## Mus musculus Nucleolar protein 9 (Nop9)

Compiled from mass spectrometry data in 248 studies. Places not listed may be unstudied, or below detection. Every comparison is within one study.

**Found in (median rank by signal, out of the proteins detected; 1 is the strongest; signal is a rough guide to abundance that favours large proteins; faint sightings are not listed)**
* MIN6 cells	#1200 of 8300 (1 study)
* E0771 cells	#1400 of 6000 (1 study)
* activated B cells	#1700 of 7800 (2 studies, 1600 to 1800)
* NIH-3T3 cells	#1500 of 6200 (4 studies, 320 to 2700)
* naive CD4+ T cells	#1200 of 3500 (4 studies, 900 to 1700)
* blood progenitor cells	#1800 of 8300 (1 study)
* muscle stem cells	#1700 of 6900 (1 study)
* activated CD4+ T cells	#1400 of 4600 (2 studies, 1300 to 1600)
* spermatocytes	#1800 of 7000 (1 study)
* spermatogonia	#1800 of 7300 (1 study)
* CGR8 cells	#1700 of 6000 (1 study)
* B16-F10 cells	#1900 of 7400 (1 study)
* muscle satellite cells	#1200 of 2700 (1 study)
* gastruloids	#1600 of 5000 (1 study)
* naive CD8+ T cells	#1700 of 4700 (2 studies, 1500 to 1800)
* spleen B cells	#1900 of 5900 (2 studies, 1600 to 2100)
* ML-1 cells	#2000 of 7000 (1 study)
* Neuro-2a cells	#2000 of 6900 (3 studies, 2000 to 3300)
* immortalized macrophages	#1700 of 4900 (1 study)
* bone marrow inflammatory monocytes	#2000 of 6700 (1 study)
* bone marrow pro/pre-B cells	#1600 of 4200 (1 study)
* head	#1900 of 5800 (1 study)
* pluripotent stem cells	#2100 of 7000 (1 study)
* B cells	#2100 of 6800 (2 studies, 1900 to 2400)
* round spermatids	#2000 of 6100 (2 studies, 1700 to 2400)
* embryo	#2000 of 5700 (1 study)
* AML cells	#2000 of 5600 (1 study)
* CD8+ T cells	#2200 of 6700 (12 studies, middle half 2000 to 2300)
* cytotoxic T cells	#2200 of 6600 (5 studies, 1600 to 2300)
* Th2 cells	#2400 of 7200 (2 studies, 1400 to 3400)
* Th17 cells	#1900 of 4600 (2 studies, 1700 to 2200)
* somites	#2500 of 7500 (1 study)
* T cells	#2400 of 6800 (2 studies, 2200 to 2600)
* anterior presomitic mesoderm	#2700 of 7500 (1 study)
* retinal progenitor cells	#2100 of 4700 (1 study)
* T-cell blasts	#2000 of 4100 (1 study)
* pre-B cells	#1700 of 3100 (1 study)
* MutuDC cells	#2500 of 6400 (1 study)
* embryonic stem cells	#2200 of 5200 (21 studies, middle half 1600 to 3100)
* CLU177 cells	#2000 of 4100 (1 study)
* BV-2 cells	#2500 of 6200 (3 studies, 940 to 3000)
* neural stem cells	#2600 of 6500 (2 studies, 2500 to 2700)
* hematopoietic progenitor cells	#2600 of 6600 (1 study)
* embryo head	#2800 of 7400 (1 study)
* blastocyst	#2300 of 5100 (2 studies, 2200 to 2400)
* intestinal crypts	#2100 of 4100 (1 study)
* posterior presomitic mesoderm	#2900 of 7400 (1 study)
* brain endothelial cells	#2700 of 6400 (2 studies, 670 to 4800)
* marginal zone B cells	#2400 of 4900 (1 study)
* splenic marginal zone B cells	#2400 of 4900 (1 study)
* IMG microglial cells	#3000 of 7700 (2 studies, 2600 to 3400)
* LM3 cells	#2600 of 5800 (1 study)
* fibroblasts	#2800 of 6400 (2 studies, 1800 to 3700)
* Hoxb8 progenitor cells	#2400 of 4800 (1 study)
* bone marrow monocytes	#2300 of 4100 (1 study)
* preCFU-E bone marrow progenitors	#2300 of 4400 (1 study)
* leukemia stem cells	#2800 of 6100 (2 studies, 2500 to 3000)
* Ba/F3 cells	#2600 of 5300 (2 studies, 2300 to 2900)
* mIMCD-3 cells	#2500 of 5100 (2 studies, 2100 to 3000)
* embryonic fibroblasts	#2900 of 6400 (17 studies, middle half 2300 to 3600)
* fetal liver HSPCs	#2100 of 3300 (1 study)
* liver endothelial cells	#2400 of 4100 (1 study)
* colon epithelial cells	#3100 of 6800 (3 studies, 3000 to 4600)
* preMegE bone marrow progenitors	#2400 of 4200 (1 study)
* pancreatic cancer organoids	#2700 of 5100 (1 study)
* CD4+ T cells	#3200 of 7100 (7 studies, 2600 to 3900)
* induced regulatory T cells	#2300 of 3800 (1 study)
* spinal cord macrophages	#3500 of 8400 (1 study)
* LLC cells	#2800 of 5500 (1 study)
* BMA3.1A7 cells	#2900 of 5500 (1 study)
* preosteoclasts	#2900 of 5600 (1 study)
* testis	#3200 of 6600 (4 studies, 2900 to 3600)
* bEnd.3 cells	#2900 of 5300 (2 studies, 2800 to 2900)
* blood myeloid cells	#3100 of 6000 (1 study)
* microglia	#3200 of 6500 (4 studies, 950 to 3400)
* Pfa1 cells	#2500 of 4100 (1 study)
* primary myoblasts	#2800 of 5000 (2 studies, 1700 to 4000)
* thymus	#3500 of 7900 (2 studies, 3000 to 4100)
* ileum	#3100 of 6100 (1 study)
* lineage-negative bone marrow cells	#2600 of 4000 (1 study)
* iKras PDAC cells	#2900 of 5100 (1 study)
* colon epithelium (Mus musculus with Citrobacter rodentium)	#3300 of 6300 (1 study)
* immortalized bone marrow-derived macrophages	#2900 of 5100 (3 studies, 1300 to 3100)
* lymph node T cells	#3500 of 7000 (1 study)
* intestinal organoids	#3000 of 5300 (2 studies, 2800 to 3200)
* activated splenocytes	#3000 of 5000 (1 study)
* hepatoma cells	#3900 of 8600 (1 study)
* lung adenocarcinoma cells	#3100 of 5500 (1 study)
* spleen	#3600 of 7500 (9 studies, middle half 2800 to 3900)
* RAW264.7 cells	#3100 of 5500 (2 studies, 2600 to 3600)
* lung neutrophils	#2700 of 4200 (1 study)
* Hoxb8-derived neutrophils	#2700 of 3900 (1 study)
* splenic red pulp macrophages	#3500 of 6400 (1 study)
* distal colon	#3400 of 6000 (1 study)
* C2C12 cells	#3400 of 6100 (2 studies, 2200 to 4600)
* retina	#3400 of 5900 (2 studies, 2800 to 4000)
* bone marrow neutrophils	#2800 of 4100 (2 studies, 2700 to 3000)
* neocortex	#3200 of 5100 (1 study)
* glomerulus	#3800 of 7400 (2 studies, 3000 to 4600)
* bone marrow	#3900 of 7600 (2 studies, 3600 to 4200)
* small cell lung cancer cells	#3400 of 5700 (1 study)
* J774A.1 cells	#3500 of 5900 (1 study)
* proximal colon	#3500 of 5900 (1 study)
* mast cells	#3700 of 6600 (1 study)
* bone marrow-derived macrophages	#3700 of 6300 (5 studies, 3400 to 4500)
* glomeruli	#4600 of 9700 (1 study)
* MEF cells	#3400 of 5100 (1 study)
* γδT17 cells	#3700 of 6100 (1 study)
* cortical neurons (Mus musculus with West Nile virus)	#3400 of 4800 (1 study)
* ovary	#3700 of 5900 (1 study)
* spinal cord neural stem cells	#3600 of 5400 (1 study)
* Hepa 1-6 cells	#4300 of 7800 (1 study)
* kidney glomerulus	#4600 of 8800 (1 study)
* pancreatic islets	#4500 of 8500 (2 studies, 4200 to 4900)
* peritoneal macrophages	#4100 of 6800 (1 study)
* spinal cord stem cell cultures	#4400 of 7700 (1 study)
* cancer-associated fibroblasts	#3800 of 5500 (1 study)
* hepatocytes	#4300 of 7100 (2 studies, 3600 to 5000)
* liver	#4400 of 7300 (13 studies, middle half 4100 to 5000)
* intestinal epithelial cells	#4400 of 7300 (1 study)
* cortical neurons	#4300 of 6900 (3 studies, 3100 to 4700)
* pancreas	#4500 of 7400 (2 studies, 4500 to 4600)
* kidney	#5100 of 8700 (2 studies, 4100 to 6200)
* colon	#5300 of 8800 (3 studies, 2500 to 5500)
* cultured microglia	#4700 of 7000 (1 study)
* primary neurons	#5600 of 9200 (1 study)
* intestine	#5300 of 8000 (1 study)
* lung	#5400 of 8200 (6 studies, 3900 to 6500)
* brain	#7400 of 11000 (1 study)

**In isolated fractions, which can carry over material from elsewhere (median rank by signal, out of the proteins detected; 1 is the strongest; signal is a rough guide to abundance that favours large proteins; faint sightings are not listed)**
* pluripotent stem cells, chromatin	#660 of 5600 (1 study)
* embryonic stem cells, chromatin	#620 of 3500 (5 studies, 420 to 870)
* embryonic stem cells, nucleus	#1300 of 6700 (1 study)
* embryonic stem cells, mitotic chromosomes	#920 of 3100 (1 study)
* early differentiated embryonic stem cells, chromatin	#1100 of 4200 (1 study)
* epiblast stem cells, chromatin	#1200 of 4000 (1 study)
* bone marrow, cytoplasm	#2200 of 8000 (1 study)

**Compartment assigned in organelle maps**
* nucleus	RAW264.7 cells

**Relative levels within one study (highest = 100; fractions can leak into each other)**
* blastocyst 100, morula 54, 8-cell embryo 53, 4-cell embryo 25, down to late 2-cell embryo 19
* BV-2 cells 100, microglia 92, cultured microglia 25

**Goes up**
* mouse oocytes and preimplantation embryos | 8-cell embryo vs 4-cell embryo | 2.1× (n=3)
* splenic CD23+ B cells from mice, purified and stimulated in vitro | TLR9 ligand added vs none, in wild-type B cells stimulated with anti-IgM and anti-CD40 | 1.4× (n=4)
* blastocysts from C57BL/6J female x PWK/PhJ male mice, cultured in vitro from 8-cell embryos vs full-grown oocytes of C57BL/6J female mice | blastocyst vs full-grown oocyte | quantified only in Blastocyst (n=2)
* primary CD4+ T cells from mice transduced with an empty vector | CD3/CD28 activation for 48 h vs non-stimulated, empty vector | 1.5× (n=4)
* mouse embryonic fibroblasts and early iPSC colonies during reprogramming with Yamanaka factors | CYLD-deficient vs wild-type, day 4 of reprogramming | 1.5× (n=3)
* mouse embryonic fibroblasts and early iPSC colonies during reprogramming with Yamanaka factors | day 3 vs day 0 of reprogramming, CYLD-deficient | 1.7× (n=3)
* mouse E14Tg2a embryonic stem cells | serum/LIF steady state vs 2iL ground state | 1.5× (n=3)
* immortalized mouse macrophages (wild type) | LPS (24 h) vs untreated | 1.5× (n=3)
* immortalized mouse macrophages with CRISPR MARCKS knockout | LPS (24 h) vs untreated, in MARCKS knockout cells | 1.7× (n=3)
* mouse oocytes and preimplantation embryos | late 2-cell embryo vs late 1-cell embryo | quantified only in late 2-cell (n=3)
* liver of mice | liver-specific Lonp1 knockout vs wild type | 2.1× (n=3)
* mouse embryonic fibroblast (MEF) cells | osmotic stress (sucrose 450 mosm/L, 24 h) vs control medium, both mock transfected | 1.8× (n=5)
* mouse embryonic fibroblast (MEF) cells | osmotic stress (sucrose 450 mosm/L, 24 h) vs control medium, both Bpgm knockdown | 1.6× (n=5)
* CD11b-positive microglia isolated from cerebrum of mice | APP NL-G-F knock-in vs wild type, 12 months old | 1.7× (n=3)
* right ventricle of mice | Pkp2 conditional knockout vs control | 1.3× (n=5)

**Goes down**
* cytoplasmic fraction of bone marrow cells from INR leukemic mice co-cultured with bone marrow endothelial cells | Compound 27 Elovl1 inhibitor (5 days) vs vehicle | 1.5× (n=3)
* EpCAM+ colonic epithelial cells sorted from distal colon of C57BL/6 mice | C. rodentium-attached vs non-attached cells, wild-type infection at 6 dpi | 1.4× (n=3)
* EpCAM+ colonic epithelial cells sorted from distal colon of C57BL/6 mice | C. rodentium-attached vs non-attached cells, CRM12 infection at 6 dpi | 1.4× (n=3)
* mouse Hepa1-6 hepatoma cells | 6-AN/Cys@ZIF-8 (24 h) vs untreated | 1.6× (n=4)
* mini-gut organoids grown from mouse Lgr5+ intestinal stem cells in Matrigel | differentiated enterocyte-like state (Wnt inhibition with IWP-2) vs crypt-like state (Wnt stimulation with CHIR99021) | 2.1× (n=3)
* mini-gut organoids grown in Matrigel from mouse Lgr5+ intestinal stem cells | differentiated (Wnt inhibition, IWP-2) vs crypt-like (Wnt stimulation, CHIR99021) | 2.4× (n=3)
* J774.2 mouse macrophage cells | Mycobacterium tuberculosis infection (MOI 5, 24 h) vs uninfected | 2.1× (n=3)
* mouse kidney medullary (KM) cells | ethanol vs untreated, in Bbs4 knockout cells | quantified only in Bbs4 KO untreated (n=3)
* Slc33a1 knockout KPK mouse lung cancer cells | Slc33a1 knockout with empty vector vs Slc33a1 cDNA add-back | 1.6× (n=3)
* mouse macrophages in culture | Neisseria OMVs (50 µg/mL, 24 h) vs PBS | 1.7× (n=3)
* cultured primary mouse mast cells | IL-4 vs untreated | 1.6× (n=4)
* cultured primary mouse mast cells | IgE and IL-4 vs untreated | 1.5× (n=4)
* cultured primary mouse mast cells | IL-4 and IL-33 vs untreated | 1.9× (n=4)
* cultured primary mouse mast cells | IgE, IL-4 and IL-33 vs untreated | 1.9× (n=4)
* polysome fraction from neocortex of CD-1 mice | E17 vs E15.5 | 2.1× (n=3)
* oocytes isolated from mouse ovaries | postnatal day 5 vs day 2 | 2.2× (n=6)

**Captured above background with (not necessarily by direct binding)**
* affinity pull-downs from cultured mouse cells | FUS pull-down vs control pull-down | 8.1× (n=4)
* streptavidin pull-downs of biotin-tetrazine clicked proteins from mouse DC2.4 dendritic cells | 10 µM sterculic acid vs vehicle, no LPS | 2.1× (n=3)
* streptavidin pull-downs of biotin-tetrazine clicked proteins from mouse DC2.4 dendritic cells | 10 µM sterculic acid vs vehicle, both after 100 ng/mL LPS for 24 h | 2.1× (n=3)
* streptavidin pull-downs of EdU-labelled DNA-bound proteins from murine polyomavirus-infected C57 mouse embryonic fibroblasts | EdU pulse-chase (2 h) vs DMSO control with 2 h chase | quantified only in Chase EdU (n=5)
* EU-RNA click-chemistry pull-downs from mouse embryonic stem cells | EU-labelled vs no-EU control, 6 h of NANOG degradation | quantified only in EU 6 h (n=3)
* streptavidin pull-downs with biotinylated RNA oligonucleotides from lysate of mouse NSC-34 cells | Biotin-pd7SK pull-down vs scrambled Biotin-scr control | quantified only in 7SK pull-down (n=3)

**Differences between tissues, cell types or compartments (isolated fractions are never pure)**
* Mus musculus | isolated brain endothelial cells vs full brain tissue | quantified only in Brain endothelial cells (n=4)
* mouse neural stem cells | nucleus vs whole cell input | 1.6× higher (n=4)
* Mus musculus | pDC vs cDC2 | 1.5× lower (n=4)
* Mus musculus T-cell blasts | TIS vs parental cell lysate | quantified only in CD4 T cells (n=3)
* Mus musculus T-cell blasts | TIS vs parental cell lysate | quantified only in CD8 T cells (n=3)
* Mus musculus T-cell blasts | exosomes vs parental cell lysate | 1.9× lower (n=3)

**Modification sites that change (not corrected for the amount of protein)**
* S632 phosphorylation (Q8BMC4): Erk1-knockout, Erk2-null mouse embryonic stem cells expressing analogue-sensitive Erk2 Q103A and inducible cRAF-ErT2 | 4OHT induction of cRAF-ErT2 (2 h) vs non-induced, both with DMSO | 3.1× higher (n=3)
* S632 phosphorylation (Q8BMC4): Erk1-knockout, Erk2-null mouse embryonic stem cells expressing analogue-sensitive Erk2 Q103A and inducible cRAF-ErT2 | 1-NM-PP1 vs DMSO pretreatment, both with 4OHT induction | 2.2× lower (n=3)